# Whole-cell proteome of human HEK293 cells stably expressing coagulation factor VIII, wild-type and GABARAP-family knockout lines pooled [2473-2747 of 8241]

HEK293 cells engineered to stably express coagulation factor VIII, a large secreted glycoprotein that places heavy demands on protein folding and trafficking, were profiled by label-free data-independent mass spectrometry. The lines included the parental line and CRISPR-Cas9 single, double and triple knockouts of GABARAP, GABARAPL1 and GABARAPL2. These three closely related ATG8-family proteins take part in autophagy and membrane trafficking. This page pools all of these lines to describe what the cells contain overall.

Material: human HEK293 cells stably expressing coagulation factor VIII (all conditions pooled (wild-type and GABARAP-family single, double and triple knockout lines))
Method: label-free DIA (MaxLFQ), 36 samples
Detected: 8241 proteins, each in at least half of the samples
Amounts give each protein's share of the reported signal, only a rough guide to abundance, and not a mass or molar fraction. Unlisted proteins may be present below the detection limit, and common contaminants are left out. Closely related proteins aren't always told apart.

| symbol | name | amount (ppm) | detected in |
| --- | --- | --- | --- |
| NUP88 | Nuclear pore complex protein Nup88 | 49 | 36/36 |
| SETD1A | Histone-lysine N-methyltransferase SETD1A | 49 | 36/36 |
| MYO6 | Unconventional myosin-VI | 49 | 36/36 |
| PHAX | Phosphorylated adapter RNA export protein | 49 | 36/36 |
| VPS4A | Vacuolar protein sorting-associated protein 4A | 49 | 36/36 |
| NHP2 | H/ACA ribonucleoprotein complex subunit 2 | 49 | 36/36 |
| SNAP29 | Synaptosomal-associated protein 29 | 49 | 36/36 |
| NLN | Neurolysin, mitochondrial | 49 | 36/36 |
| MTPAP | Poly(A) RNA polymerase, mitochondrial | 49 | 36/36 |
| SLC4A1AP | Kanadaptin | 49 | 36/36 |
| SIGMAR1 | Sigma non-opioid intracellular receptor 1 | 49 | 36/36 |
| LEO1 | RNA polymerase-associated protein LEO1 | 49 | 36/36 |
| TRIP10 | Cdc42-interacting protein 4 | 49 | 36/36 |
| PPP1R8 | Nuclear inhibitor of protein phosphatase 1 | 49 | 36/36 |
| NFS1 | Cysteine desulfurase | 49 | 36/36 |
| RABEP1 | Rab GTPase-binding effector protein 1 | 49 | 36/36 |
| ITGA5 | Integrin alpha-5 | 49 | 36/36 |
| PRUNE1 | Exopolyphosphatase PRUNE1 | 49 | 36/36 |
| MAP2K3 | Dual specificity mitogen-activated protein kinase kinase 3 | 48 | 36/36 |
| CUTC | Copper homeostasis protein cutC homolog | 48 | 36/36 |
| HIKESHI | Protein Hikeshi | 48 | 36/36 |
| ELP3 | Elongator complex protein 3 | 48 | 36/36 |
| TRAPPC4 | Trafficking protein particle complex subunit 4 | 48 | 36/36 |
| ADO | 2-aminoethanethiol dioxygenase | 48 | 36/36 |
| GEMIN5 | Gem-associated protein 5 | 48 | 36/36 |
| MRPL44 | Large ribosomal subunit protein mL44 | 48 | 36/36 |
| CNOT3 | CCR4-NOT transcription complex subunit 3 | 48 | 36/36 |
| ACO1 | Cytoplasmic aconitate hydratase | 48 | 36/36 |
| SMAP1 | Stromal membrane-associated protein 1 | 48 | 36/36 |
| QRSL1 | Glutamyl-tRNA(Gln) amidotransferase subunit A, mitochondrial | 48 | 36/36 |
| MORF4L2 | Mortality factor 4-like protein 2 | 48 | 36/36 |
| SEH1L | Nucleoporin SEH1 | 48 | 36/36 |
| PACSIN3 | Protein kinase C and casein kinase substrate in neurons protein 3 | 48 | 36/36 |
| TKFC | Triokinase/FMN cyclase | 48 | 36/36 |
| MVK | Mevalonate kinase | 48 | 36/36 |
| LAMTOR1 | Ragulator complex protein LAMTOR1 | 48 | 36/36 |
| TXNRD2 | Thioredoxin reductase 2, mitochondrial | 48 | 36/36 |
| PMVK | Phosphomevalonate kinase | 48 | 36/36 |
| VPS52 | Vacuolar protein sorting-associated protein 52 homolog | 48 | 36/36 |
| EXOC5 | Exocyst complex component 5 | 48 | 36/36 |
| ARHGAP18 | Rho GTPase-activating protein 18 | 48 | 36/36 |
| NDUFS6 | NADH dehydrogenase [ubiquinone] iron-sulfur protein 6, mitochondrial | 48 | 36/36 |
| LRRFIP1 | Leucine-rich repeat flightless-interacting protein 1 | 48 | 36/36 |
| NUTM2B/NUTM2D/NUTM2A | NUT family member 2B | 48 | 36/36 |
| TSPAN3 | Tetraspanin-3 | 48 | 36/36 |
| DHX38 | Pre-mRNA-splicing factor ATP-dependent RNA helicase PRP16 | 47 | 36/36 |
| CUTA | Protein CutA | 47 | 36/36 |
| TMT1A | Thiol S-methyltransferase TMT1A | 47 | 36/36 |
| MAP2K4 | Dual specificity mitogen-activated protein kinase kinase 4 | 47 | 36/36 |
| CFAP298 | Cilia- and flagella-associated protein 298 | 47 | 36/36 |
| PPIG | Peptidyl-prolyl cis-trans isomerase G | 47 | 36/36 |
| C9orf78 | Splicing factor C9orf78 | 47 | 36/36 |
| PLOD3 | Multifunctional procollagen lysine hydroxylase and glycosyltransferase LH3 | 47 | 36/36 |
| ARPIN | Arpin | 47 | 36/36 |
| PPP1R12A | Protein phosphatase 1 regulatory subunit 12A | 47 | 36/36 |
| PDLIM7 | PDZ and LIM domain protein 7 | 47 | 36/36 |
| ATP13A1 | Endoplasmic reticulum transmembrane helix translocase | 47 | 36/36 |
| ACADSB | Short/branched chain specific acyl-CoA dehydrogenase, mitochondrial | 47 | 36/36 |
| RDH14 | Retinol dehydrogenase 14 | 47 | 36/36 |
| SMARCC2 | SWI/SNF complex subunit SMARCC2 | 47 | 36/36 |
| PYCR3 | Pyrroline-5-carboxylate reductase 3 | 47 | 36/36 |
| KIF2C | Kinesin-like protein KIF2C | 47 | 36/36 |
| IBA57 | Iron-sulfur cluster assembly factor IBA57, mitochondrial | 47 | 36/36 |
| TAOK2 | Serine/threonine-protein kinase TAO2 | 47 | 36/36 |
| EPS15 | Epidermal growth factor receptor substrate 15 | 47 | 36/36 |
| ROCK2 | Rho-associated protein kinase 2 | 47 | 36/36 |
| PTPN23 | Tyrosine-protein phosphatase non-receptor type 23 | 47 | 36/36 |
| NFIA | Nuclear factor 1 A-type | 47 | 36/36 |
| WIZ | Protein Wiz | 47 | 36/36 |
| SNAPIN | SNARE-associated protein Snapin | 47 | 36/36 |
| PNO1 | RNA-binding protein PNO1 | 47 | 36/36 |
| PRAF2 | PRA1 family protein 2 | 47 | 36/36 |
| IPO13 | Importin-13 | 47 | 36/36 |
| FAM120A | Constitutive coactivator of PPAR-gamma-like protein 1 | 47 | 36/36 |
| MRPS5 | Small ribosomal subunit protein uS5m | 47 | 36/36 |
| LIG3 | DNA ligase 3 | 47 | 36/36 |
| DOCK11 | Dedicator of cytokinesis protein 11 | 47 | 36/36 |
| RAP2B | Ras-related protein Rap-2b | 47 | 36/36 |
| DPH5 | Diphthine methyl ester synthase | 47 | 36/36 |
| SURF1 | Surfeit locus protein 1 | 47 | 36/36 |
| TRRAP | Transformation/transcription domain-associated protein | 47 | 36/36 |
| CTSB | Cathepsin B | 47 | 36/36 |
| TNPO2 | Transportin-2 | 47 | 36/36 |
| GLE1 | mRNA export factor GLE1 | 46 | 36/36 |
| GEMIN2 | Gem-associated protein 2 | 46 | 36/36 |
| MEMO1 | Protein MEMO1 | 46 | 36/36 |
| GLUL | Glutamine synthetase | 46 | 36/36 |
| AAR2 | Protein AAR2 homolog | 46 | 36/36 |
| ATPAF1 | ATP synthase mitochondrial F1 complex assembly factor 1 | 46 | 36/36 |
| WDR48 | WD repeat-containing protein 48 | 46 | 36/36 |
| PDCD2L | Programmed cell death protein 2-like | 46 | 36/36 |
| MSI1 | RNA-binding protein Musashi homolog 1 | 46 | 36/36 |
| UBE2D2 | Ubiquitin-conjugating enzyme E2 D2 | 46 | 36/36 |
| QDPR | Dihydropteridine reductase | 46 | 36/36 |
| RRAS2 | Ras-related protein R-Ras2 | 46 | 36/36 |
| BCKDHA | 2-oxoisovalerate dehydrogenase subunit alpha, mitochondrial | 46 | 36/36 |
| TBC1D9B | TBC1 domain family member 9B | 46 | 36/36 |
| GATAD2A | Transcriptional repressor p66-alpha | 46 | 36/36 |
| SMAD2 | Mothers against decapentaplegic homolog 2 | 46 | 36/36 |
| FBRS | Probable fibrosin-1 | 46 | 36/36 |
| MRPL13 | Large ribosomal subunit protein uL13m | 46 | 36/36 |
| ATG4B | Cysteine protease ATG4B | 46 | 36/36 |
| EMC8 | ER membrane protein complex subunit 8 | 46 | 36/36 |
| HMGN5 | High mobility group nucleosome-binding domain-containing protein 5 | 46 | 36/36 |
| LLPH | Protein LLP homolog | 46 | 36/36 |
| TFCP2 | Alpha-globin transcription factor CP2 | 46 | 36/36 |
| CHMP1B | Charged multivesicular body protein 1b | 46 | 36/36 |
| MT-ND1 | NADH-ubiquinone oxidoreductase chain 1 | 46 | 36/36 |
| NECAP2 | Adaptin ear-binding coat-associated protein 2 | 46 | 36/36 |
| MICAL3 | [F-actin]-monooxygenase MICAL3 | 46 | 36/36 |
| SLC37A4 | Glucose-6-phosphate exchanger SLC37A4 | 46 | 36/36 |
| GCDH | Glutaryl-CoA dehydrogenase, mitochondrial | 46 | 36/36 |
| YY1 | Transcriptional repressor protein YY1 | 46 | 36/36 |
| VAMP2 | Vesicle-associated membrane protein 2 | 46 | 36/36 |
| LARS2 | Leucine--tRNA ligase, mitochondrial | 45 | 36/36 |
| VPS36 | Vacuolar protein-sorting-associated protein 36 | 45 | 36/36 |
| POLR2C | DNA-directed RNA polymerase II subunit RPB3 | 45 | 36/36 |
| WDHD1 | WD repeat and HMG-box DNA-binding protein 1 | 45 | 36/36 |
| SDF2L1 | Stromal cell-derived factor 2-like protein 1 | 45 | 36/36 |
| ARFIP1 | Arfaptin-1 | 45 | 36/36 |
| POLR1G | DNA-directed RNA polymerase I subunit RPA34 | 45 | 36/36 |
| INTS13 | Integrator complex subunit 13 | 45 | 36/36 |
| ACSL1 | Long-chain-fatty-acid--CoA ligase 1 | 45 | 36/36 |
| YLPM1 | YLP motif-containing protein 1 | 45 | 36/36 |
| LYRM7 | Complex III assembly factor LYRM7 | 45 | 36/36 |
| CDC34 | Ubiquitin-conjugating enzyme E2 R1 | 45 | 36/36 |
| YARS2 | Tyrosine--tRNA ligase, mitochondrial | 45 | 36/36 |
| PNKP | Bifunctional polynucleotide phosphatase/kinase | 45 | 36/36 |
| VPS33A | Vacuolar protein sorting-associated protein 33A | 45 | 36/36 |
| NIBAN2 | Protein Niban 2 | 45 | 36/36 |
| DNAJC21 | DnaJ homolog subfamily C member 21 | 45 | 36/36 |
| DSP | Desmoplakin | 45 | 36/36 |
| MYO1B | Unconventional myosin-Ib | 45 | 36/36 |
| RBM22 | Pre-mRNA-splicing factor RBM22 | 45 | 36/36 |
| TLE1 | Transducin-like enhancer protein 1 | 45 | 36/36 |
| CAV1 | Caveolin-1 | 45 | 36/36 |
| PDCL3 | Phosducin-like protein 3 | 45 | 36/36 |
| ABRAXAS2 | BRISC complex subunit Abraxas 2 | 45 | 36/36 |
| OTUD6B | Deubiquitinase OTUD6B | 45 | 36/36 |
| NFYC | Nuclear transcription factor Y subunit gamma | 45 | 36/36 |
| HSPA6 | Heat shock 70 kDa protein 6 | 44 | 35/36 |
| DHX37 | Probable ATP-dependent RNA helicase DHX37 | 44 | 36/36 |
| SFI1 | Protein SFI1 homolog | 44 | 35/36 |
| UQCC1 | Ubiquinol-cytochrome c reductase complex assembly factor 1 | 44 | 36/36 |
| CPD | Carboxypeptidase D | 44 | 36/36 |
| MRPS21 | Small ribosomal subunit protein bS21m | 44 | 36/36 |
| SDF2 | Stromal cell-derived factor 2 | 44 | 36/36 |
| NDUFS4 | NADH dehydrogenase [ubiquinone] iron-sulfur protein 4, mitochondrial | 44 | 36/36 |
| TIGAR | Fructose-2,6-bisphosphatase TIGAR | 44 | 36/36 |
| ATAD1 | Outer mitochondrial transmembrane helix translocase | 44 | 36/36 |
| FNTA | Protein farnesyltransferase/geranylgeranyltransferase type-1 subunit alpha | 44 | 36/36 |
| SPR | Sepiapterin reductase | 44 | 36/36 |
| VPS18 | Vacuolar protein sorting-associated protein 18 homolog | 44 | 36/36 |
| NFYB | Nuclear transcription factor Y subunit beta | 44 | 36/36 |
| COBLL1 | Cordon-bleu protein-like 1 | 44 | 36/36 |
| RABIF | Guanine nucleotide exchange factor MSS4 | 44 | 36/36 |
| OTULIN | Ubiquitin thioesterase otulin | 44 | 36/36 |
| SUMF2 | Inactive C-alpha-formylglycine-generating enzyme 2 | 44 | 36/36 |
| DHX36 | ATP-dependent DNA/RNA helicase DHX36 | 44 | 36/36 |
| HEATR3 | HEAT repeat-containing protein 3 | 44 | 36/36 |
| GPD1L | Glycerol-3-phosphate dehydrogenase 1-like protein | 44 | 36/36 |
| IDI1 | Isopentenyl-diphosphate Delta-isomerase 1 | 44 | 36/36 |
| MYO5A | Unconventional myosin-Va | 44 | 36/36 |
| RIC8A | Chaperone Ric-8A | 44 | 36/36 |
| CHMP1A | Charged multivesicular body protein 1a | 44 | 36/36 |
| RPP30 | Ribonuclease P protein subunit p30 | 44 | 36/36 |
| IFT27 | Intraflagellar transport protein 27 homolog | 44 | 36/36 |
| MIPEP | Mitochondrial intermediate peptidase | 44 | 36/36 |
| GLB1 | Beta-galactosidase | 44 | 36/36 |
| MRPL27 | Large ribosomal subunit protein bL27m | 44 | 36/36 |
| DIAPH3 | Protein diaphanous homolog 3 | 44 | 36/36 |
| ARMCX3 | Armadillo repeat-containing X-linked protein 3 | 44 | 36/36 |
| MRPL57 | Large ribosomal subunit protein mL63 | 44 | 36/36 |
| MAPK14 | Mitogen-activated protein kinase 14 | 44 | 36/36 |
| BRD4 | Bromodomain-containing protein 4 | 44 | 36/36 |
| MRPL48 | Large ribosomal subunit protein mL48 | 44 | 36/36 |
| GHITM | Growth hormone-inducible transmembrane protein | 44 | 36/36 |
| TACC3 | Transforming acidic coiled-coil-containing protein 3 | 44 | 36/36 |
| SLC25A10 | Mitochondrial dicarboxylate carrier | 43 | 36/36 |
| IRF2BP1 | Interferon regulatory factor 2-binding protein 1 | 43 | 36/36 |
| MRPL43 | Large ribosomal subunit protein mL43 | 43 | 36/36 |
| DDX52 | Probable ATP-dependent RNA helicase DDX52 | 43 | 36/36 |
| GOLGB1 | Golgin subfamily B member 1 | 43 | 36/36 |
| CLPTM1L | Lipid scramblase CLPTM1L | 43 | 36/36 |
| TAX1BP3 | Tax1-binding protein 3 | 43 | 36/36 |
| PCID2 | PCI domain-containing protein 2 | 43 | 36/36 |
| NDUFAB1 | Acyl carrier protein, mitochondrial | 43 | 36/36 |
| SPNS1 | Protein spinster homolog 1 | 43 | 36/36 |
| ERC1 | ELKS/Rab6-interacting/CAST family member 1 | 43 | 36/36 |
| BNIP1 | Vesicle transport protein SEC20 | 43 | 36/36 |
| RAB3D | Ras-related protein Rab-3D | 43 | 36/36 |
| BCL2L13 | Bcl-2-like protein 13 | 43 | 36/36 |
| CTH | Cystathionine gamma-lyase | 43 | 36/36 |
| ERCC2 | General transcription and DNA repair factor IIH helicase subunit XPD | 43 | 36/36 |
| MOV10 | Helicase MOV-10 | 43 | 36/36 |
| CRBN | Protein cereblon | 43 | 36/36 |
| LYPLAL1 | Lysophospholipase-like protein 1 | 43 | 36/36 |
| TUT4 | Terminal uridylyltransferase 4 | 43 | 36/36 |
| METTL1 | tRNA (guanine-N(7)-)-methyltransferase | 43 | 36/36 |
| DUSP3 | Dual specificity protein phosphatase 3 | 43 | 36/36 |
| DNAJC11 | DnaJ homolog subfamily C member 11 | 43 | 36/36 |
| STX5 | Syntaxin-5 | 43 | 36/36 |
| TM9SF3 | Transmembrane 9 superfamily member 3 | 43 | 36/36 |
| PRPSAP1 | Phosphoribosyl pyrophosphate synthase-associated protein 1 | 43 | 36/36 |
| RHOC | Rho-related GTP-binding protein RhoC | 43 | 36/36 |
| DNAJC10 | DnaJ homolog subfamily C member 10 | 43 | 36/36 |
| LZIC | Protein LZIC | 43 | 36/36 |
| DCAF1 | DDB1- and CUL4-associated factor 1 | 43 | 36/36 |
| NPLOC4 | Nuclear protein localization protein 4 homolog | 43 | 36/36 |
| PM20D2 | Xaa-Arg dipeptidase | 43 | 36/36 |
| TK1 | Thymidine kinase, cytosolic | 43 | 36/36 |
| CWC27 | Spliceosome-associated protein CWC27 homolog | 43 | 36/36 |
| CIAO1 | Probable cytosolic iron-sulfur protein assembly protein CIAO1 | 43 | 36/36 |
| MMTAG2 | Multiple myeloma tumor-associated protein 2 | 42 | 36/36 |
| TBCC | Tubulin-specific chaperone C | 42 | 36/36 |
| TMEM214 | Transmembrane protein 214 | 42 | 36/36 |
| SCRN1 | Secernin-1 | 42 | 36/36 |
| KRT8 | Keratin, type II cytoskeletal 8 | 42 | 36/36 |
| PPIL3 | Peptidyl-prolyl cis-trans isomerase-like 3 | 42 | 36/36 |
| GLMN | Glomulin | 42 | 36/36 |
| NUBP1 | Cytosolic Fe-S cluster assembly factor NUBP1 | 42 | 36/36 |
| NDUFA6 | NADH dehydrogenase [ubiquinone] 1 alpha subcomplex subunit 6 | 42 | 36/36 |
| CRNKL1 | Crooked neck-like protein 1 | 42 | 36/36 |
| ACTR1B | Beta-centractin | 42 | 36/36 |
| UBAP2 | Ubiquitin-associated protein 2 | 42 | 36/36 |
| PTP4A1 | Protein tyrosine phosphatase type IVA 1 | 42 | 36/36 |
| CYB5R1 | NADH-cytochrome b5 reductase 1 | 42 | 36/36 |
| NDC1 | Nucleoporin NDC1 | 42 | 36/36 |
| RNF114 | E3 ubiquitin-protein ligase RNF114 | 42 | 36/36 |
| SYNJ2BP | Synaptojanin-2-binding protein | 42 | 36/36 |
| ARHGEF2 | Rho guanine nucleotide exchange factor 2 | 42 | 36/36 |
| ESF1 | ESF1 homolog | 42 | 36/36 |
| TMEM192 | Transmembrane protein 192 | 42 | 36/36 |
| GPATCH4 | G patch domain-containing protein 4 | 42 | 36/36 |
| FSD1 | Fibronectin type III and SPRY domain-containing protein 1 | 42 | 36/36 |
| SNX4 | Sorting nexin-4 | 42 | 36/36 |
| CRYGD | Gamma-crystallin D | 42 | 36/36 |
| NPC1 | NPC intracellular cholesterol transporter 1 | 42 | 36/36 |
| RBBP6 | E3 ubiquitin-protein ligase RBBP6 | 42 | 36/36 |
| TMX4 | Thioredoxin-related transmembrane protein 4 | 42 | 36/36 |
| ARFGAP2 | ADP-ribosylation factor GTPase-activating protein 2 | 42 | 36/36 |
| AKAP8 | A-kinase anchor protein 8 | 42 | 36/36 |
| VMA21 | Vacuolar ATPase assembly integral membrane protein VMA21 | 42 | 36/36 |
| SMARCD1 | SWI/SNF-related matrix-associated actin-dependent regulator of chromatin subfamily D member 1 | 42 | 36/36 |
| MAPK9 | Mitogen-activated protein kinase 9 | 42 | 36/36 |
| CASP7 | Caspase-7 | 42 | 36/36 |
| NSUN3 | tRNA (cytosine(34)-C(5))-methyltransferase, mitochondrial | 42 | 34/36 |
| DPH1 | 2-(3-amino-3-carboxypropyl)histidine synthase subunit 1 | 42 | 36/36 |
| CTSC | Dipeptidyl peptidase 1 | 42 | 36/36 |
| SESN2 | Sestrin-2 | 42 | 36/36 |
| ABCC4 | ATP-binding cassette sub-family C member 4 | 42 | 36/36 |
| ZNF346 | Zinc finger protein 346 | 42 | 36/36 |
| GPN1 | GPN-loop GTPase 1 | 42 | 36/36 |
| DBR1 | Lariat debranching enzyme | 42 | 36/36 |
| IER3IP1 | Immediate early response 3-interacting protein 1 | 42 | 36/36 |
| STRN4 | Striatin-4 | 42 | 36/36 |
| ARL6IP1 | ADP-ribosylation factor-like protein 6-interacting protein 1 | 42 | 36/36 |
| SHMT1 | Serine hydroxymethyltransferase, cytosolic | 42 | 36/36 |
| THOC2 | THO complex subunit 2 | 42 | 36/36 |
| MYCBP2 | E3 ubiquitin-protein ligase MYCBP2 | 42 | 36/36 |
| FBXL12 | F-box/LRR-repeat protein 12 | 42 | 36/36 |
| CDCA3 | Cell division cycle-associated protein 3 | 42 | 36/36 |
| TRMT1L | tRNA (guanine(27)-N(2))-dimethyltransferase | 42 | 36/36 |
| PALM2AKAP2 | PALM2-AKAP2 fusion protein | 42 | 36/36 |
| GGA1 | ADP-ribosylation factor-binding protein GGA1 | 42 | 36/36 |
| MORF4L1 | Mortality factor 4-like protein 1 | 42 | 36/36 |
| PAPSS2 | Bifunctional 3'-phosphoadenosine 5'-phosphosulfate synthase 2 | 42 | 36/36 |
| USP48 | Ubiquitin carboxyl-terminal hydrolase 48 | 42 | 36/36 |
| ARHGEF7 | Rho guanine nucleotide exchange factor 7 | 42 | 36/36 |
| HIBCH | 3-hydroxyisobutyryl-CoA hydrolase, mitochondrial | 42 | 36/36 |
| HARS2 | Histidine--tRNA ligase, mitochondrial | 41 | 36/36 |
| FTO | Alpha-ketoglutarate-dependent dioxygenase FTO | 41 | 36/36 |
| PIK3C3 | Phosphatidylinositol 3-kinase catalytic subunit type 3 | 41 | 36/36 |
| MYLK | Myosin light chain kinase, smooth muscle | 41 | 36/36 |
| CDC23 | Cell division cycle protein 23 homolog | 41 | 36/36 |